rnb Exoribonuclease 2 in Escherichia coli

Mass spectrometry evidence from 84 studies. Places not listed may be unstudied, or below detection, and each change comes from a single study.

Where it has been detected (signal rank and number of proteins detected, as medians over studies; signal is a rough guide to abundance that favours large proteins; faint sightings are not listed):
• cultured cells (Escherichia coli with Escherichia virus T7) — rank 220 of 2700 (1 study)
• bdelloplasts (Escherichia coli with Bdellovibrio bacteriovorus) — rank 210 of 670 (1 study)
• cultured cells — rank 380 of 1600 (70 studies, middle half 280 to 530)
• cultured cells (Escherichia coli with Piromyces finnis) — rank 440 of 1600 (1 study)
• cultured cells (Escherichia coli with Escherichia phage hildybeyeler) — rank 620 of 2400 (1 study)
• cultured cells (Escherichia coli with Eggerthella lenta) — rank 500 of 1300 (1 study)
• biofilm — rank 640 of 2100 (2 studies, 620 to 670)
• adhered cells — rank 530 of 1000 (1 study)
• SNU-C5 cells (Homo sapiens with Escherichia coli) — rank 4800 of 9100 (1 study)

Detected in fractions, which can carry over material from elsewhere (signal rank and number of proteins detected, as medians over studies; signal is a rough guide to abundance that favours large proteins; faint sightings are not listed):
• cultured cells, OOPS interphase — rank 24 of 1100 (1 study)
• cultured cells, ribosomes — rank 87 of 660 (1 study)
• cultured cells, soluble fraction — rank 250 of 2100 (1 study)
• culture medium (Escherichia phage lambda with Escherichia coli) — rank 270 of 1500 (1 study)
• cultured cells, insoluble fraction — rank 350 of 1600 (2 studies, 180 to 520)
• cultured cells, soluble high molecular weight fraction — rank 460 of 1800 (1 study)
• cultured cells, membrane vesicles — rank 460 of 1500 (1 study)
• cultured cells, protein aggregates — rank 610 of 2400 (1 study)

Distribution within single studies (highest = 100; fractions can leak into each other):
• fractions of cultured cells: membrane vesicles 100, membrane vesicles, gradient fraction 8 92, membrane vesicles, gradient fraction 2 90, membrane vesicles, gradient fraction 10 88, down to membrane vesicles, gradient fraction 5 56
• fractions of cultured cells: Tris-soluble fraction 100

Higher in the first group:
• hfq deletion vs wild type, in Escherichia coli K-12 MG1655 cells grown in Gutnick minimal medium and nitrogen-starved for 24 h: 1.4× (n=3)
• lon E240K suppressor vs rnpA49 parent, both at 40 C, in Escherichia coli K-12 MG1655 cultures: 1.5× (n=2)
• 5x rnpA49 amplification vs rnpA49 parent, both at 40 C, in Escherichia coli K-12 MG1655 cultures: 1.4× (n=2)
• tusA deletion vs wild type, in Escherichia coli BW25113 cells grown anaerobically in LB with nitrate: 1.5× (n=3)
• EPEC-0 infection (2 h) vs uninfected, in human SNU-C5 colorectal cancer cells: 4.4× (n=2)
• EPEC-1 infection (2 h) vs uninfected, in human SNU-C5 colorectal cancer cells: 22× (n=2)
• EPEC-2 infection (2 h) vs uninfected, in human SNU-C5 colorectal cancer cells: 17× (n=2)
• EPEC-1 TirAA infection (2 h) vs uninfected, in human SNU-C5 colorectal cancer cells: 27× (n=2)

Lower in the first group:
• editing-deficient IleRS vs wild-type IleRS, both with clpB deletion and norvaline added, in Escherichia coli K-12 cells: 1.7× (n=4)
• norvaline added vs no addition, editing-deficient IleRS with clpB deletion, in Escherichia coli K-12 cells: 1.7× (n=4)
• norvaline added vs no addition, editing-deficient IleRS, in Escherichia coli K-12 cells: 1.7× (n=4)
• periplasmic hGH production (PhoA signal peptide) vs empty vector, in Escherichia coli W3110 Δrha cells carrying a rhamnose-inducible expression vector, grown in LB: 1.5× (n=3)
• exponential phase vs lag phase, in Escherichia coli K-12 DH5α cells grown in M9LB medium: 1.3× (n=3)
• early stationary phase vs exponential phase, in Escherichia coli K-12 DH5α cells grown in M9LB medium: 1.3× (n=3)
• exponential phase vs lag phase, in OOPS interphase (protein-RNA adducts) from UV-cross-linked Escherichia coli K-12 DH5α cells grown in M9LB medium: 1.5× (n=3)
• early stationary phase vs exponential phase, in OOPS interphase (protein-RNA adducts) from UV-cross-linked Escherichia coli K-12 DH5α cells grown in M9LB medium: 1.4× (n=3)
• strain LY177 vs strain BW25113, both in glucose, in Escherichia coli cells grown in M9 minimal medium: 1.7× (n=3)

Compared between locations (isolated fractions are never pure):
• Tris/Triton X-100-soluble fraction vs Tris-soluble fraction, in Escherichia coli K-12 MG1655 cells grown in LB to early stationary phase: quantified only in Tris-soluble (n=3)